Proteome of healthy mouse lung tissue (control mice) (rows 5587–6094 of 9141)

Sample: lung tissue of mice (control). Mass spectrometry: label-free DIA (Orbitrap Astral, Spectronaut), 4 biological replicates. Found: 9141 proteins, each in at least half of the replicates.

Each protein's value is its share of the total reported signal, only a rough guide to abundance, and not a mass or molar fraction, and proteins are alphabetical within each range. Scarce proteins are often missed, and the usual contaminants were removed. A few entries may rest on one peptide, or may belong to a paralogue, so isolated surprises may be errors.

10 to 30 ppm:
- Aasdhppt
- Abat
- Abcb6
- Abcd2
- Abhd17c
- Acp5
- Acsf3
- Adamtsl4
- Adcy5
- Adcy6
- Adissp
- Afg3l1
- Aftph
- Agr3
- Agtpbp1
- Agtr1a
- Ahsa2
- Aif1l
- Akap1
- Akap8
- Akap8l
- Aldh1a3
- Aldoc
- Amy1
- Ankzf1
- Ap4e1
- Apobr
- Apof
- Arb2a
- Arhgef38
- Arhgef40
- Arid2
- Arl2bp
- Arsk
- Asf1a
- Atp11b
- Atp5mc2
- B3gat3
- B4galt3
- B9d2
- Bag2
- Bbs4
- Bet1
- Bet1l
- Birc2
- Bloc1s2
- Bltp1
- Bltp3b
- Bmp2k
- Bnip3l
- Bola3
- Borcs7
- Borcs8
- Bpifa1
- Brat1
- Brd2
- Brd8
- Btk
- C1qtnf7
- Camkk2
- Camsap2
- Casp9
- Ccdc17
- Ccl6
- Ccnk
- Cd109
- Cd163
- Cd248
- Cd37
- Cd5l
- Cdk2ap1
- Cdr2l
- Ceacam2
- Cep120
- Cep78
- Cers6
- Ces1e
- Cetn3
- Cfap161
- Cfap57
- Chchd5
- Chd9
- Chka
- Chst12
- Ciao2a
- Cib1
- Cibar2
- Clcn5
- Cmss1
- Cnbp
- Cnnm4
- Coa7
- Cog8
- Coil
- Commd1
- Coro2a
- Cox20
- Cplx2
- Cpped1
- Crim1
- Crp
- Crtc3
- Crybg3
- Csnk1e
- Cstf1
- Cstf2t
- Ctsl
- Cttnbp2
- Cwc27
- Cxcl17
- Cxxc1
- Cyb5d2
- Cyp3a13
- Cyth4
- Cyyr1
- Daam2
- Dcaf11
- Dcun1d3
- Ddx27
- Deptor
- Dgkd
- Dhrs13
- Dhx57
- Dicer1
- Dlx6
- Dmap1
- Dnaaf10
- Dnajb12
- Dnajc2
- Dnal1
- Dock11
- Dolk
- Dpcd
- Dph7
- Dpp8
- Dtnb
- Dtnbp1
- Dtymk
- Dusp28
- Dync1i1
- Dync2li1
- E2f4
- Eef1akmt2
- Ehmt1
- Eif2b1
- Elp2
- Epg5
- Epha4
- Ero1b
- F7
- Fahd1
- Fam241a
- Fam76a
- Fas
- Fbln2
- Fbxl8
- Fbxo38
- Fbxo42
- Fer
- Fez2
- Fgd4
- Fhip1b
- Fig4
- Frmd4a
- Frmd4b
- Fundc1
- Fxyd3
- Fyb1
- Gabarap
- Gas6
- Gask1b
- Ggct
- Gimap9
- Gng7
- Gnl2
- Golim4
- Golph3l
- Gpam
- Gpkow
- Gpsm3
- Gpx8
- Grm1
- Grsf1
- Grwd1
- Gskip
- Gtf2f2
- Heatr5a
- Helz2
- Hif1an
- Hikeshi
- Hps5
- Hscb
- Hsd17b7
- Hspb7
- Idnk
- Ifrd1
- Ift122
- Ift74
- Igf2bp3
- Igfbp4
- Ighv1-84
- Igkv9-120
- Iglc2
- Igsf8
- Iho1
- IntS13
- Ints7
- Ints8
- Ints9
- Ipo13
- Irak4
- Ireb2
- Irf8
- Itpkc
- Ivns1abp
- Jam3
- Jmy
- Jpt1
- Kcmf1
- Kcnj13
- Kdelr1
- Kdelr3
- Kxd1
- Laptm4a
- Ldb1
- Ldlr
- Letmd1
- Lgsn
- Lhfpl6
- Lipg
- Lox
- Lpin1
- Ltbp1
- Ltc4s
- Ltn1
- Lysmd2
- Man2b2
- Map3k11
- Map4k3
- Map4k5
- Mapk1ip1l
- Marcksl1
- Mau2
- Mbd1
- Mcat
- Mcemp1
- Mcpt4
- Mcub
- Mdc1
- Mdm1
- Med14
- Mfap1a
- Mib1
- Miga2
- Mipep
- Mlf2
- Mocs2
- Morf4l1
- Morf4l2
- Mpdz
- Mrpl15
- Mrpl16
- Mrpl19
- Mrpl2
- Mrpl34
- Mrpl43
- Mrpl53
- Mrpl58
- Mrps18b
- Mrps24
- Mrps27
- Mrps33
- Mrps7
- Msrb1
- Mtcl1
- Mtmr7
- Mup20
- Naa38
- Naa40
- Naa80
- Nat8f7
- Nbea
- Ncam1
- Ncapd3
- Ncf1
- Ncs1
- Ndnf
- Ndufaf3
- Ndufaf6
- Nedd9
- Ngef
- Nipal3
- Nmd3
- Nme9
- Nmnat3
- Nmt2
- Noc4l
- Nos3
- Notch2
- Nphp4
- Nsd1
- Nt5dc3
- Nubp1
- Nudt12
- Nudt18
- Nup58
- Ormdl3
- Ovca2
- P01630, Ig kappa chain V-II region 7S34.1
- P01643, Ig kappa chain V-V region MOPC 173
- P04940, Ig kappa chain V-VI region NQ2-17.4.1
- Padi2
- Pan3
- Parp2
- Patz1
- Pde4a
- Pde4dip
- Pde9a
- Pex11b
- Pex3
- Pgap1
- Phf6
- Pign
- Pih1d1
- Pikfyve
- Pkp3
- Pla2r1
- Plekha6
- Plekhd1
- Plekho1
- Polr2i
- Polr3f
- Pomgnt1
- Ppil2
- Ppp1r11
- Ppp1r14b
- Ppp1r16a
- Ppp1r18
- Ppp1r8
- Ppp2r2d
- Ppt2
- Prmt3
- Prnp
- Proz
- Prpf18
- Prss8
- Prxl2b
- Psmd10
- Psme3ip1
- Psmg3
- Psmg4
- Pstk
- Ptp4a1
- Ptp4a3
- Ptpn2
- Ptprcap
- Q9CWB7, Glutaredoxin-like protein C5orf63 homolog
- Q9D7E4, UPF0449 protein C19orf25 homolog
- Q9D937, Uncharacterized protein C11orf98 homolog
- Rab28
- Rab29
- Rab33b
- Rab44
- Rabgap1l
- Ranbp3
- Rapgef5
- Rbm12b2
- Rbm27
- Rbm28
- Rbm47
- Rbms2
- Rbpms2
- Rce1
- Recql
- Rftn2
- Rhbdd2
- Rhoq
- Rin1
- Rin2
- Ring1
- Rnaseh2c
- Rnf121
- Rnf141
- Rnf170
- Rnf2
- Rngtt
- RO60
- Robo2
- Rora
- Rps6kb1
- Rrm2b
- Rrs1
- Rsad2
- Rtkn
- Rufy2
- Rwdd4
- Samd4a
- Sap30
- Sap30l
- Saraf
- Scarf2
- Sdc1
- Sec22a
- Seh1l
- Selenoi
- Selenon
- Sema3g
- Sfswap
- Sgf29
- Sh2d3c
- Sh3gl2
- Sh3pxd2b
- She
- Shfl
- Shisa9
- Siglec1
- Slc12a6
- Slc15a4
- Slc16a3
- Slc17a5
- Slc35c1
- Slc39a11
- Slpi
- Smad2
- Smg1
- Smim20
- Smpdl3b
- Smyd1
- Snrnp27
- Snx19
- Sp3
- Spata6
- Spint1
- Srek1
- Srpk1
- Ssh1
- St3gal1
- St3gal4
- Steap2
- Stk17b
- Stmnd1
- Synj2
- Sys1
- Tab1
- Taf3
- Tars2
- Tbp
- Tbx4
- Tdrd3
- Tdrd7
- Tex15
- Tgfb1
- Tgfbrap1
- Thada
- Timm21
- Timm29
- Tmbim1
- Tmed8
- Tmem120a
- Tmem135
- Tmem167b
- Tmem209
- Tmem230
- Tmem259
- Tmem35a
- Tmem67
- Tmem70
- Tnfsf13
- Top3b
- Tp53rkb
- Traf7
- Trafd1
- Trim34a
- Trim65
- Trmt1
- Trpm4
- Tspan7
- Ttc21b
- Ttc9
- Ttpal
- Txlng
- Txndc15
- Tyk2
- Ubash3b
- Ube2e3
- Ube2v2
- Ube3b
- Ubqln4
- Ubtd2
- Ufsp1
- Uhrf2
- Utp25
- Vegfa
- Vma22
- Vps37a
- Vrk2
- Wdr35
- Wdr47
- Wdr64
- Wrap53
- Xaf1
- Xylt2
- Yod1
- Zc3hc1
- Zdhhc5
- Zfyve26
- Znf385a
- Znf703